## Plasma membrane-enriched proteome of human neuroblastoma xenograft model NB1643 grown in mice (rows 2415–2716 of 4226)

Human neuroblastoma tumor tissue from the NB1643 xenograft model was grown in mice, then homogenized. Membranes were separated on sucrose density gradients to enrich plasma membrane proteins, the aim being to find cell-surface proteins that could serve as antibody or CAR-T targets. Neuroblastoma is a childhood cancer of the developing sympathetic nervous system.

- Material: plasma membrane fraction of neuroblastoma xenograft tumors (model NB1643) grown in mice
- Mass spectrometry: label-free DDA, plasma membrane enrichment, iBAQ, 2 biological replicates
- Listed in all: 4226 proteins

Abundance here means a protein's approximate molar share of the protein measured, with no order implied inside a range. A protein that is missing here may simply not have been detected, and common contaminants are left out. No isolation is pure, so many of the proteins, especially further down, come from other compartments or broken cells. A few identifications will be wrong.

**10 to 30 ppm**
- ABCD2 – ATP-binding cassette sub-family D member 2
- ACAD9 – Complex I assembly factor ACAD9, mitochondrial
- ACADM – Medium-chain specific acyl-CoA dehydrogenase, mitochondrial
- AFG3L2 – Mitochondrial inner membrane m-AAA protease component AFG3L2
- AKT1 – RAC-alpha serine/threonine-protein kinase
- ALDH18A1 – Delta-1-pyrroline-5-carboxylate synthase
- ANKFY1 – Rabankyrin-5
- ANTXR1 – Anthrax toxin receptor 1
- AP3S1 – AP-3 complex subunit sigma-1
- APRT – Adenine phosphoribosyltransferase
- ARHGAP12 – Rho GTPase-activating protein 12
- ARPC1B – Actin-related protein 2/3 complex subunit 1B
- ASNS – Asparagine synthetase [glutamine-hydrolyzing]
- ASPSCR1 – Tether containing UBX domain for GLUT4
- ATP1A2 – Sodium/potassium-transporting ATPase subunit alpha-2
- ATP5IF1 – ATPase inhibitor, mitochondrial
- ATP6V0A2 – V-type proton ATPase 116 kDa subunit a 2
- BAG1 – BAG family molecular chaperone regulator 1
- BAG5 – BAG family molecular chaperone regulator 5
- BCS1L – Mitochondrial chaperone BCS1
- BSCL2 – Seipin
- C2CD2L – Phospholipid transfer protein C2CD2L
- CAMK2B – Calcium/calmodulin-dependent protein kinase type II subunit beta
- CCDC124 – Coiled-coil domain-containing protein 124
- CCDC88A – Girdin
- CCND1 – G1/S-specific cyclin-D1
- CD2BP2 – CD2 antigen cytoplasmic tail-binding protein 2
- CD320 – CD320 antigen
- CDH13 – Cadherin-13
- CDK4 – Cyclin-dependent kinase 4
- CHLSN – Protein cholesin
- CHMP4A – Charged multivesicular body protein 4a
- CLIP3 – CAP-Gly domain-containing linker protein 3
- CLU – Clusterin
- CMIP – C-Maf-inducing protein
- CNEP1R1 – Nuclear envelope phosphatase-regulatory subunit 1
- COLGALT1 – Procollagen galactosyltransferase 1
- CORO1B – Coronin-1B
- CP – Ceruloplasmin
- CSRP2 – Cysteine and glycine-rich protein 2
- CSTF2T – Cleavage stimulation factor subunit 2 tau variant
- CUL2 – Cullin-2
- CUL4B – Cullin-4B
- CYB561 – Transmembrane ascorbate-dependent reductase CYB561
- CYRIA – CYFIP-related Rac1 interactor A
- DCAF1 – DDB1- and CUL4-associated factor 1
- DCP1A – mRNA-decapping enzyme 1A
- DCTN3 – Dynactin subunit 3
- DCUN1D1 – DCN1-like protein 1
- DGKE – Diacylglycerol kinase epsilon
- DIPK1A – Divergent protein kinase domain 1A
- DIRAS2 – GTP-binding protein Di-Ras2
- DKC1 – H/ACA ribonucleoprotein complex subunit DKC1
- DMD – Dystrophin
- DNAJC10 – DnaJ homolog subfamily C member 10
- DNMT3A – DNA (cytosine-5)-methyltransferase 3A
- DTNA – Dystrobrevin alpha
- ECH1 – Delta(3,5)-Delta(2,4)-dienoyl-CoA isomerase, mitochondrial
- EIF2AK2 – Interferon-induced, double-stranded RNA-activated protein kinase
- EIF2B1 – Translation initiation factor eIF2B subunit alpha
- EIF2B2 – Translation initiation factor eIF2B subunit beta
- EIF4G2 – Eukaryotic translation initiation factor 4 gamma 2
- EIPR1 – EARP and GARP complex-interacting protein 1
- ELP3 – Elongator complex protein 3
- EMILIN1 – EMILIN-1
- ENO3 – Beta-enolase
- EPS15 – Epidermal growth factor receptor substrate 15
- EXOC5 – Exocyst complex component 5
- EXOSC6 – Exosome complex component MTR3
- FAM136A – Protein FAM136A
- FAM171A1 – Protein FAM171A1
- FAM219A – Protein FAM219A
- FAR1 – Fatty acyl-CoA reductase 1
- FKBP15 – FK506-binding protein 15
- FLNA – Filamin-A
- FNDC3A – Fibronectin type-III domain-containing protein 3A
- FNTA – Protein farnesyltransferase/geranylgeranyltransferase type-1 subunit alpha
- FRG1 – Protein FRG1
- FRRS1L – DOMON domain-containing protein FRRS1L
- GABRA5 – Gamma-aminobutyric acid receptor subunit alpha-5
- GBF1 – Golgi-specific brefeldin A-resistance guanine nucleotide exchange factor 1
- GBP1 – Guanylate-binding protein 1
- GEMIN5 – Gem-associated protein 5
- GK/GK3 – Glycerol kinase
- GLA – Alpha-galactosidase A
- GLMN – Glomulin
- GNL1 – Guanine nucleotide-binding protein-like 1
- GOLPH3 – Golgi phosphoprotein 3
- GPC6 – Glypican-6
- GPD2 – Glycerol-3-phosphate dehydrogenase, mitochondrial
- GPR107 – Protein GPR107
- GRAMD4 – GRAM domain-containing protein 4
- GRK6 – G protein-coupled receptor kinase 6
- GSPT2 – Eukaryotic peptide chain release factor GTP-binding subunit ERF3B
- GSTK1 – Glutathione S-transferase kappa 1
- GTPBP4 – GTP-binding protein 4
- HACD2 – Very-long-chain (3R)-3-hydroxyacyl-CoA dehydratase 2
- HCFC1 – Host cell factor 1
- HEXA – Beta-hexosaminidase subunit alpha
- HSPB1 – Heat shock protein beta-1
- HTRA2 – Serine protease HTRA2, mitochondrial
- IDI1 – Isopentenyl-diphosphate Delta-isomerase 1
- IFIT5 – Interferon-induced protein with tetratricopeptide repeats 5
- INF2 – Inverted formin-2
- INPP5A – Inositol polyphosphate-5-phosphatase A
- ITIH3 – Inter-alpha-trypsin inhibitor heavy chain H3
- KCNH1 – Voltage-gated delayed rectifier potassium channel KCNH1
- KCT2 – Keratinocyte-associated transmembrane protein 2
- KGD4 – Alpha-ketoglutarate dehydrogenase component 4
- KIF1A – Kinesin-like protein KIF1A
- KIFBP – KIF-binding protein
- KPNA4 – Importin subunit alpha-3
- LARGE1 – Xylosyl- and glucuronyltransferase LARGE1
- LCMT1 – Leucine carboxyl methyltransferase 1
- LIMS1 – LIM and senescent cell antigen-like-containing domain protein 1
- LZIC – Protein LZIC
- MAP6 – Microtubule-associated protein 6
- MAPK3 – Mitogen-activated protein kinase 3
- MARK3 – MAP/microtubule affinity-regulating kinase 3
- MBD3 – Methyl-CpG-binding domain protein 3
- MEAK7 – MTOR-associated protein MEAK7
- METTL13 – eEF1A lysine and N-terminal methyltransferase
- MGAT5 – Alpha-1,6-mannosylglycoprotein 6-beta-N-acetylglucosaminyltransferase A
- MINPP1 – Multiple inositol polyphosphate phosphatase 1
- MLLT11 – Protein AF1q
- MLST8 – Target of rapamycin complex subunit LST8
- MMS19 – MMS19 nucleotide excision repair protein homolog
- MOSPD2 – Motile sperm domain-containing protein 2
- MPP3 – MAGUK p55 subfamily member 3
- MRPL11 – Large ribosomal subunit protein uL11m
- MRPL2 – Large ribosomal subunit protein uL2m
- MRPL42 – Large ribosomal subunit protein mL42
- MRPL50 – Large ribosomal subunit protein mL50
- MRPS11 – Small ribosomal subunit protein uS11m
- MYBBP1A – Myb-binding protein 1A
- MYD88 – Myeloid differentiation primary response protein MyD88
- MYDGF – Myeloid-derived growth factor
- MYO19 – Unconventional myosin-XIX
- NAALAD2 – N-acetylated-alpha-linked acidic dipeptidase 2
- NAGA – Alpha-N-acetylgalactosaminidase
- NAGK – N-acetyl-D-glucosamine kinase
- NBAS – NBAS subunit of NRZ tethering complex
- NBEA – Neurobeachin
- NCAPG – Condensin complex subunit 3
- NCEH1 – Neutral cholesterol ester hydrolase 1
- NELFB – Negative elongation factor B
- NLGN2 – Neuroligin-2
- NLGN3 – Neuroligin-3
- NOL3 – Nucleolar protein 3
- NUBP1 – Cytosolic Fe-S cluster assembly factor NUBP1
- NUDT4B/NUDT4 – Diphosphoinositol polyphosphate phosphohydrolase NUDT4B
- NXF1 – Nuclear RNA export factor 1
- OLFM3 – Noelin-3
- PABPN1 – Polyadenylate-binding protein 2
- PAPSS1 – Bifunctional 3'-phosphoadenosine 5'-phosphosulfate synthase 1
- PBDC1 – Protein PBDC1
- PBK – Lymphokine-activated killer T-cell-originated protein kinase
- PDPK1/PDPK2P – 3-phosphoinositide-dependent protein kinase 1
- PEX14 – Peroxisomal membrane protein PEX14
- PGP – Glycerol-3-phosphate phosphatase
- PM20D2 – Xaa-Arg dipeptidase
- PNKD – Probable thioesterase PNKD
- POLR2I – DNA-directed RNA polymerase II subunit RPB9
- POLR2L – DNA-directed RNA polymerases I, II, and III subunit RPABC5
- POMGNT1 – Protein O-linked-mannose beta-1,2-N-acetylglucosaminyltransferase 1
- POTEE – POTE ankyrin domain family member E
- PPIL3 – Peptidyl-prolyl cis-trans isomerase-like 3
- PRKACG – cAMP-dependent protein kinase catalytic subunit gamma
- PRKAG1 – 5'-AMP-activated protein kinase subunit gamma-1
- PRPF31 – U4/U6 small nuclear ribonucleoprotein Prp31
- PSMD9 – 26S proteasome non-ATPase regulatory subunit 9
- PSMG1 – Proteasome assembly chaperone 1
- PTBP2 – Polypyrimidine tract-binding protein 2
- PTGES2 – Prostaglandin E synthase 2
- PTPMT1 – Phosphatidylglycerophosphatase and protein-tyrosine phosphatase 1
- PTRHD1 – Putative peptidyl-tRNA hydrolase PTRHD1
- PURB – Transcriptional regulator protein Pur-beta
- PWP1 – Periodic tryptophan protein 1 homolog
- PYM1 – Partner of Y14 and mago
- RAB30 – Ras-related protein Rab-30
- RAB9A – Ras-related protein Rab-9A
- RAD21 – Double-strand-break repair protein rad21 homolog
- RANBP3 – Ran-binding protein 3
- RBM12 – RNA-binding protein 12
- RBM25 – RNA-binding protein 25
- RDH14 – Retinol dehydrogenase 14
- RFT1 – Man(5)GlcNAc(2)-PP-dolichol translocation protein RFT1
- RIMOC1 – RAB7A-interacting MON1-CCZ1 complex subunit 1
- RNASEH2A – Ribonuclease H2 subunit A
- RNF13 – E3 ubiquitin-protein ligase RNF13
- RNF214 – RING finger protein 214
- RNPS1 – RNA-binding protein with serine-rich domain 1
- RO60 – RNA-binding protein RO60
- RRM1 – Ribonucleoside-diphosphate reductase large subunit
- SAR1B – Small COPII coat GTPase SAR1B
- SART3 – Spliceosome associated factor 3, U4/U6 recycling protein
- SCAP – Sterol regulatory element-binding protein cleavage-activating protein
- SEC23IP – SEC23-interacting protein
- SEC31A – Protein transport protein Sec31A
- SEC61A2 – Protein transport protein Sec61 subunit alpha isoform 2
- SEH1L – Nucleoporin SEH1
- SERPING1 – Plasma protease C1 inhibitor
- SF3B4 – Splicing factor 3B subunit 4
- SHC1 – SHC-transforming protein 1
- SLC19A1 – Reduced folate transporter
- SLC23A2 – Solute carrier family 23 member 2
- SLC25A40 – Mitochondrial glutathione transporter SLC25A40
- SLC26A2 – Sulfate transporter
- SLC27A2 – Long-chain fatty acid transport protein 2
- SLC29A4 – Equilibrative nucleoside transporter 4
- SLC30A6 – Zinc transporter 6
- SLC35F2 – Solute carrier family 35 member F2
- SLC37A4 – Glucose-6-phosphate exchanger SLC37A4
- SMARCA4 – SWI/SNF-related matrix-associated actin-dependent regulator of chromatin subfamily A member 4
- SMARCC2 – SWI/SNF complex subunit SMARCC2
- SMC1A – Structural maintenance of chromosomes protein 1A
- SMPDL3B – Acid sphingomyelinase-like phosphodiesterase 3b
- SNRNP40 – U5 small nuclear ribonucleoprotein 40 kDa protein
- SNX17 – Sorting nexin-17
- SNX27 – Sorting nexin-27
- SNX30 – Sorting nexin-30
- SPART – Spartin
- SPOCK1 – Testican-1
- SPRED2 – Sprouty-related, EVH1 domain-containing protein 2
- SQLE – Squalene monooxygenase
- SQSTM1 – Sequestosome-1
- SRM – Spermidine synthase
- SRPRA – Signal recognition particle receptor subunit alpha
- SRRT – Serrate RNA effector molecule homolog
- SRSF9 – Serine/arginine-rich splicing factor 9
- STK24 – Serine/threonine-protein kinase 24
- STRIP1 – Striatin-interacting protein 1
- STX18 – Syntaxin-18
- SV2C – Synaptic vesicle glycoprotein 2C
- SVOP – Synaptic vesicle 2-related protein
- TANC2 – Protein TANC2
- TAOK1 – Serine/threonine-protein kinase TAO1
- TBP/TBPL2 – TATA-box-binding protein
- TCEAL5 – Transcription elongation factor A protein-like 5
- TCP11L1 – T-complex protein 11-like protein 1
- TFCP2 – Alpha-globin transcription factor CP2
- THUMPD1 – THUMP domain-containing protein 1
- TIMM21 – Mitochondrial import inner membrane translocase subunit Tim21
- TIMM29 – Mitochondrial import inner membrane translocase subunit Tim29
- TLN2 – Talin-2
- TMEM147 – BOS complex subunit TMEM147
- TMEM184B – Transmembrane protein 184B
- TMEM201 – Transmembrane protein 201
- TMEM245 – Transmembrane protein 245
- TNIK – TRAF2 and NCK-interacting protein kinase
- TOLLIP – Toll-interacting protein
- TOR2A – Torsin-2A
- TP53I3 – Quinone oxidoreductase PIG3
- TPM2 – Tropomyosin beta chain
- TRIO – Triple functional domain protein
- TRNT1 – CCA tRNA nucleotidyltransferase 1, mitochondrial
- TSFM – Elongation factor Ts, mitochondrial
- TSNAX – Translin-associated protein X
- TSPAN14 – Tetraspanin-14
- TSPAN5 – Tetraspanin-5
- TTC13 – Tetratricopeptide repeat protein 13
- TTYH3 – Protein tweety homolog 3
- TUBGCP2 – Gamma-tubulin complex component 2
- TUBGCP3 – Gamma-tubulin complex component 3
- TWF1 – Twinfilin-1
- UBE2J1 – Ubiquitin-conjugating enzyme E2 J1
- UBE2Q1 – Ubiquitin-conjugating enzyme E2 Q1
- UBE3A – Ubiquitin-protein ligase E3A
- UBQLN4 – Ubiquilin-4
- UNC5A – Netrin receptor UNC5A
- UPF1 – Regulator of nonsense transcripts 1
- UQCC3 – Ubiquinol-cytochrome-c reductase complex assembly factor 3
- USP30 – Ubiquitin carboxyl-terminal hydrolase 30
- USP46 – Ubiquitin carboxyl-terminal hydrolase 46
- USP9X – Ubiquitin carboxyl-terminal hydrolase 9X
- VAMP8 – Vesicle-associated membrane protein 8
- VEZT – Vezatin
- VMA12 – Vacuolar ATPase assembly protein VMA12
- VPS26A – Vacuolar protein sorting-associated protein 26A
- VPS26C – Vacuolar protein sorting-associated protein 26C
- VPS37B – Vacuolar protein sorting-associated protein 37B
- VTI1A – Vesicle transport through interaction with t-SNAREs homolog 1A
- VWA5B2 – von Willebrand factor A domain-containing protein 5B2
- WDR12 – Ribosome biogenesis protein WDR12
- ZBTB14 – Zinc finger and BTB domain-containing protein 14
- ZNRD2 – Protein ZNRD2
- ZRANB2 – Zinc finger Ran-binding domain-containing protein 2

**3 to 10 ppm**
- ACTR3B – Actin-related protein 3B
- ANO8 – Anoctamin-8
- CAB39 – Calcium-binding protein 39
- FRMD5 – FERM domain-containing protein 5
- GLT8D1 – Glycosyltransferase 8 domain-containing protein 1
- GPAT4 – Glycerol-3-phosphate acyltransferase 4
- HEBP2 – Heme-binding protein 2
- MICU2 – Calcium uptake protein 2, mitochondrial
- PPP1CA – Serine/threonine-protein phosphatase PP1-alpha catalytic subunit
- PSME3IP1 – PSME3-interacting protein
- PTCHD1 – Patched domain-containing protein 1
- RBM4 – RNA-binding protein 4
- SMN1 – Survival motor neuron protein
- SNX5 – Sorting nexin-5
- TRMT10C – tRNA methyltransferase 10 homolog C